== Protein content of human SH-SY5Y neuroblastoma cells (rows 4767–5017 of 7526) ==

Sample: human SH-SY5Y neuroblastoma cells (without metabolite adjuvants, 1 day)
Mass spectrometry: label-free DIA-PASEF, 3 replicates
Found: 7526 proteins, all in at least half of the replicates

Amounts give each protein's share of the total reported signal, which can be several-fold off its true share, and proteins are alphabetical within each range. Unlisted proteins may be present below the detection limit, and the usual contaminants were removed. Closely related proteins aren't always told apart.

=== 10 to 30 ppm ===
{"gene": "ACAD11", "protein_id": "Q709F0"}
{"gene": "ACAP3", "protein_id": "Q96P50"}
{"gene": "ACBD5", "protein_id": "Q5T8D3"}
{"gene": "AGO1", "protein_id": "Q9UL18"}
{"gene": "AGPAT3", "protein_id": "Q9NRZ7"}
{"gene": "AGPAT4", "protein_id": "Q9NRZ5"}
{"gene": "AGTPBP1", "protein_id": "Q9UPW5"}
{"gene": "ALDH1L2", "protein_id": "Q3SY69"}
{"gene": "ALG3", "protein_id": "Q92685"}
{"gene": "ALKBH4", "protein_id": "Q9NXW9"}
{"gene": "ANAPC2", "protein_id": "Q9UJX6"}
{"gene": "ANK1", "protein_id": "P16157"}
{"gene": "ANKMY2", "protein_id": "Q8IV38"}
{"gene": "ANLN", "protein_id": "Q9NQW6"}
{"gene": "AP1G2", "protein_id": "O75843"}
{"gene": "APBB2", "protein_id": "Q92870"}
{"gene": "APIP", "protein_id": "Q96GX9"}
{"gene": "ARB2A", "protein_id": "Q8WUF8"}
{"gene": "ARHGEF17", "protein_id": "Q96PE2"}
{"gene": "ARHGEF40", "protein_id": "Q8TER5"}
{"gene": "ARMC9", "protein_id": "Q7Z3E5"}
{"gene": "ASF1A", "protein_id": "Q9Y294"}
{"gene": "ATN1", "protein_id": "P54259"}
{"gene": "AVEN", "protein_id": "Q9NQS1"}
{"gene": "BAG1", "protein_id": "Q99933"}
{"gene": "BBX", "protein_id": "Q8WY36"}
{"gene": "BCAR1", "protein_id": "P56945"}
{"gene": "BCL9", "protein_id": "O00512"}
{"gene": "BIRC2", "protein_id": "Q13490"}
{"gene": "BRD9", "protein_id": "Q9H8M2"}
{"gene": "C19orf47", "protein_id": "Q8N9M1"}
{"gene": "C1GALT1", "protein_id": "Q9NS00"}
{"gene": "CCDC25", "protein_id": "Q86WR0"}
{"gene": "CCNB1", "protein_id": "P14635"}
{"gene": "CD320", "protein_id": "Q9NPF0"}
{"gene": "CDK19", "protein_id": "Q9BWU1"}
{"gene": "CEP131", "protein_id": "Q9UPN4"}
{"gene": "CERT1", "protein_id": "Q9Y5P4"}
{"gene": "CGN", "protein_id": "Q9P2M7"}
{"gene": "CHKA", "protein_id": "P35790"}
{"gene": "CHM", "protein_id": "P24386"}
{"gene": "CHTF18", "protein_id": "Q8WVB6"}
{"gene": "CLN5", "protein_id": "O75503"}
{"gene": "CNOT11", "protein_id": "Q9UKZ1"}
{"gene": "CNOT4", "protein_id": "O95628"}
{"gene": "COG2", "protein_id": "Q14746"}
{"gene": "COQ3", "protein_id": "Q9NZJ6"}
{"gene": "COX14", "protein_id": "Q96I36"}
{"gene": "CPLX2", "protein_id": "Q6PUV4"}
{"gene": "CPPED1", "protein_id": "Q9BRF8"}
{"gene": "CST3", "protein_id": "P01034"}
{"gene": "CTSS", "protein_id": "P25774"}
{"gene": "CXXC5", "protein_id": "Q7LFL8"}
{"gene": "DAGLB", "protein_id": "Q8NCG7"}
{"gene": "DECR2", "protein_id": "Q9NUI1"}
{"gene": "DEGS1", "protein_id": "O15121"}
{"gene": "DGKA", "protein_id": "P23743"}
{"gene": "DMAC2L", "protein_id": "Q99766"}
{"gene": "DNAJB2", "protein_id": "P25686"}
{"gene": "DNAJC12", "protein_id": "Q9UKB3"}
{"gene": "DNAJC5", "protein_id": "Q9H3Z4"}
{"gene": "DNAJC6", "protein_id": "O75061"}
{"gene": "DNLZ", "protein_id": "Q5SXM8"}
{"gene": "DOHH", "protein_id": "Q9BU89"}
{"gene": "DPH2", "protein_id": "Q9BQC3"}
{"gene": "DYRK1A", "protein_id": "Q13627"}
{"gene": "EBF2", "protein_id": "Q9HAK2"}
{"gene": "EHBP1", "protein_id": "Q8NDI1"}
{"gene": "ELP5", "protein_id": "Q8TE02"}
{"gene": "ENO3", "protein_id": "P13929"}
{"gene": "ERCC4", "protein_id": "Q92889"}
{"gene": "ERI1", "protein_id": "Q8IV48"}
{"gene": "EXOC6", "protein_id": "Q8TAG9"}
{"gene": "EYA3", "protein_id": "Q99504"}
{"gene": "F8A1", "protein_id": "P23610"}
{"gene": "FADD", "protein_id": "Q13158"}
{"gene": "FAM114A1", "protein_id": "Q8IWE2"}
{"gene": "FAM120B", "protein_id": "Q96EK7"}
{"gene": "FBXL12", "protein_id": "Q9NXK8"}
{"gene": "FBXO7", "protein_id": "Q9Y3I1"}
{"gene": "FHIP2A", "protein_id": "Q5W0V3"}
{"gene": "FMNL1", "protein_id": "O95466"}
{"gene": "FNDC3B", "protein_id": "Q53EP0"}
{"gene": "FOXP1", "protein_id": "Q9H334"}
{"gene": "GALNT13", "protein_id": "Q8IUC8"}
{"gene": "GDE1", "protein_id": "Q9NZC3"}
{"gene": "GLMN", "protein_id": "Q92990"}
{"gene": "GMEB1", "protein_id": "Q9Y692"}
{"gene": "GPALPP1", "protein_id": "Q8IXQ4"}
{"gene": "GPAT4", "protein_id": "Q86UL3"}
{"gene": "GPR89A", "protein_id": "B7ZAQ6"}
{"gene": "GPS2", "protein_id": "Q13227"}
{"gene": "GPT", "protein_id": "P24298"}
{"gene": "HAUS4", "protein_id": "Q9H6D7"}
{"gene": "HDHD3", "protein_id": "Q9BSH5"}
{"gene": "HIF1AN", "protein_id": "Q9NWT6"}
{"gene": "HINT3", "protein_id": "Q9NQE9"}
{"gene": "IDUA", "protein_id": "P35475"}
{"gene": "IKBKG", "protein_id": "Q9Y6K9"}
{"gene": "IMPACT", "protein_id": "Q9P2X3"}
{"gene": "ING1", "protein_id": "Q9UK53"}
{"gene": "ING5", "protein_id": "Q8WYH8"}
{"gene": "INTS7", "protein_id": "Q9NVH2"}
{"gene": "ITFG1", "protein_id": "Q8TB96"}
{"gene": "ITGA3", "protein_id": "P26006"}
{"gene": "ITGA5", "protein_id": "P08648"}
{"gene": "ITSN2", "protein_id": "Q9NZM3"}
{"gene": "KAT5", "protein_id": "Q92993"}
{"gene": "KATNAL1", "protein_id": "Q9BW62"}
{"gene": "KCMF1", "protein_id": "Q9P0J7"}
{"gene": "KDM2B", "protein_id": "Q8NHM5"}
{"gene": "KHNYN", "protein_id": "O15037"}
{"gene": "KIF1C", "protein_id": "O43896"}
{"gene": "KIF20A", "protein_id": "O95235"}
{"gene": "KIF23", "protein_id": "Q02241"}
{"gene": "KLHL9", "protein_id": "Q9P2J3"}
{"gene": "KYAT1", "protein_id": "Q16773"}
{"gene": "LAMA5", "protein_id": "O15230"}
{"gene": "LPCAT3", "protein_id": "Q6P1A2"}
{"gene": "LRCH2", "protein_id": "Q5VUJ6"}
{"gene": "LRRC8A", "protein_id": "Q8IWT6"}
{"gene": "LYSMD1", "protein_id": "Q96S90"}
{"gene": "MAN1A2", "protein_id": "O60476"}
{"gene": "MAP2K7", "protein_id": "O14733"}
{"gene": "MAPK10", "protein_id": "P53779"}
{"gene": "MBD2", "protein_id": "Q9UBB5"}
{"gene": "MCAT", "protein_id": "Q8IVS2"}
{"gene": "MED15", "protein_id": "Q96RN5"}
{"gene": "MEGF8", "protein_id": "Q7Z7M0"}
{"gene": "METTL16", "protein_id": "Q86W50"}
{"gene": "METTL5", "protein_id": "Q9NRN9"}
{"gene": "MFGE8", "protein_id": "Q08431"}
{"gene": "MIER1", "protein_id": "Q8N108"}
{"gene": "MIER3", "protein_id": "Q7Z3K6"}
{"gene": "MND1", "protein_id": "Q9BWT6"}
{"gene": "MON1B", "protein_id": "Q7L1V2"}
{"gene": "MPI", "protein_id": "P34949"}
{"gene": "MRTFB", "protein_id": "Q9ULH7"}
{"gene": "MTF2", "protein_id": "Q9Y483"}
{"gene": "MTIF3", "protein_id": "Q9H2K0"}
{"gene": "MVD", "protein_id": "P53602"}
{"gene": "MYD88", "protein_id": "Q99836"}
{"gene": "MYO19", "protein_id": "Q96H55"}
{"gene": "NAA16", "protein_id": "Q6N069"}
{"gene": "NAGLU", "protein_id": "P54802"}
{"gene": "NCAPH2", "protein_id": "Q6IBW4"}
{"gene": "NCOA7", "protein_id": "Q8NI08"}
{"gene": "NDUFA3", "protein_id": "O95167"}
{"gene": "NDUFAF5", "protein_id": "Q5TEU4"}
{"gene": "NDUFS6", "protein_id": "O75380"}
{"gene": "NEDD4", "protein_id": "P46934"}
{"gene": "NFYB", "protein_id": "P25208"}
{"gene": "NKTR", "protein_id": "P30414"}
{"gene": "NPC1", "protein_id": "O15118"}
{"gene": "NQO1", "protein_id": "P15559"}
{"gene": "NR2C2", "protein_id": "P49116"}
{"gene": "NRBF2", "protein_id": "Q96F24"}
{"gene": "NSMCE1", "protein_id": "Q8WV22"}
{"gene": "NT5C3B", "protein_id": "Q969T7"}
{"gene": "PANK3", "protein_id": "Q9H999"}
{"gene": "PBX1", "protein_id": "P40424"}
{"gene": "PCGF1", "protein_id": "Q9BSM1"}
{"gene": "PCIF1", "protein_id": "Q9H4Z3"}
{"gene": "PDCL", "protein_id": "Q13371"}
{"gene": "PDPK1", "protein_id": "O15530"}
{"gene": "PDRG1", "protein_id": "Q9NUG6"}
{"gene": "PDZD11", "protein_id": "Q5EBL8"}
{"gene": "PHF12", "protein_id": "Q96QT6"}
{"gene": "PHF20L1", "protein_id": "A8MW92"}
{"gene": "PHLDB1", "protein_id": "Q86UU1"}
{"gene": "PHRF1", "protein_id": "Q9P1Y6"}
{"gene": "PIAS1", "protein_id": "O75925"}
{"gene": "PICK1", "protein_id": "Q9NRD5"}
{"gene": "PLXNA1", "protein_id": "Q9UIW2"}
{"gene": "POMT1", "protein_id": "Q9Y6A1"}
{"gene": "POP7", "protein_id": "O75817"}
{"gene": "PPP4R3B", "protein_id": "Q5MIZ7"}
{"gene": "PRKAA2", "protein_id": "P54646"}
{"gene": "PRKD3", "protein_id": "O94806"}
{"gene": "PSMG4", "protein_id": "Q5JS54"}
{"gene": "PTK2B", "protein_id": "Q14289"}
{"gene": "RELCH", "protein_id": "Q9P260"}
{"gene": "RET", "protein_id": "P07949"}
{"gene": "RETREG3", "protein_id": "Q86VR2"}
{"gene": "RFX7", "protein_id": "Q2KHR2"}
{"gene": "RHBDD1", "protein_id": "Q8TEB9"}
{"gene": "RIOK2", "protein_id": "Q9BVS4"}
{"gene": "RIPOR1", "protein_id": "Q6ZS17"}
{"gene": "RMND5A", "protein_id": "Q9H871"}
{"gene": "RNASET2", "protein_id": "O00584"}
{"gene": "RSAD1", "protein_id": "Q9HA92"}
{"gene": "RSBN1", "protein_id": "Q5VWQ0"}
{"gene": "RTN4IP1", "protein_id": "Q8WWV3"}
{"gene": "SATB1", "protein_id": "Q01826"}
{"gene": "SCFD2", "protein_id": "Q8WU76"}
{"gene": "SESTD1", "protein_id": "Q86VW0"}
{"gene": "SETD1A", "protein_id": "O15047"}
{"gene": "SFXN2", "protein_id": "Q96NB2"}
{"gene": "SKP2", "protein_id": "Q13309"}
{"gene": "SLC41A3", "protein_id": "Q96GZ6"}
{"gene": "SLC4A7", "protein_id": "Q9Y6M7"}
{"gene": "SLC67A1", "protein_id": "Q96BI1"}
{"gene": "SMARCD3", "protein_id": "Q6STE5"}
{"gene": "SMPD1", "protein_id": "P17405"}
{"gene": "SNX15", "protein_id": "Q9NRS6"}
{"gene": "SNX24", "protein_id": "Q9Y343"}
{"gene": "SPATA20", "protein_id": "Q8TB22"}
{"gene": "SRFBP1", "protein_id": "Q8NEF9"}
{"gene": "SS18L1", "protein_id": "O75177"}
{"gene": "STARD3", "protein_id": "Q14849"}
{"gene": "SYF2", "protein_id": "O95926"}
{"gene": "SYN1", "protein_id": "P17600"}
{"gene": "SYT1", "protein_id": "P21579"}
{"gene": "TACC3", "protein_id": "Q9Y6A5"}
{"gene": "TAF5L", "protein_id": "O75529"}
{"gene": "TAF6L", "protein_id": "Q9Y6J9"}
{"gene": "TAOK3", "protein_id": "Q9H2K8"}
{"gene": "TAPBPL", "protein_id": "Q9BX59"}
{"gene": "TASOR2", "protein_id": "Q5VWN6"}
{"gene": "TDRD3", "protein_id": "Q9H7E2"}
{"gene": "TFAP4", "protein_id": "Q01664"}
{"gene": "TGS1", "protein_id": "Q96RS0"}
{"gene": "TIFA", "protein_id": "Q96CG3"}
{"gene": "TIMM9", "protein_id": "Q9Y5J7"}
{"gene": "TLK1", "protein_id": "Q9UKI8"}
{"gene": "TNRC6C", "protein_id": "Q9HCJ0"}
{"gene": "TOP3A", "protein_id": "Q13472"}
{"gene": "TRAPPC11", "protein_id": "Q7Z392"}
{"gene": "TRIM36", "protein_id": "Q9NQ86"}
{"gene": "TRIOBP", "protein_id": "Q9H2D6"}
{"gene": "TRUB2", "protein_id": "O95900"}
{"gene": "TSR2", "protein_id": "Q969E8"}
{"gene": "TTL", "protein_id": "Q8NG68"}
{"gene": "TWNK", "protein_id": "Q96RR1"}
{"gene": "TXNIP", "protein_id": "Q9H3M7"}
{"gene": "UBE2B", "protein_id": "P63146"}
{"gene": "UCKL1", "protein_id": "Q9NWZ5"}
{"gene": "URGCP", "protein_id": "Q8TCY9"}
{"gene": "USF2", "protein_id": "Q15853"}
{"gene": "USP3", "protein_id": "Q9Y6I4"}
{"gene": "USP4", "protein_id": "Q13107"}
{"gene": "VMA12", "protein_id": "Q8N511"}
{"gene": "VSNL1", "protein_id": "P62760"}
{"gene": "WDFY3", "protein_id": "Q8IZQ1"}
{"gene": "WDR81", "protein_id": "Q562E7"}
{"gene": "WDR91", "protein_id": "A4D1P6"}
{"gene": "ZBTB10", "protein_id": "Q96DT7"}
{"gene": "ZFX", "protein_id": "P17010"}
{"gene": "ZGPAT", "protein_id": "Q8N5A5"}
{"gene": "ZNF280D", "protein_id": "Q6N043"}
{"gene": "ZNF668", "protein_id": "Q96K58"}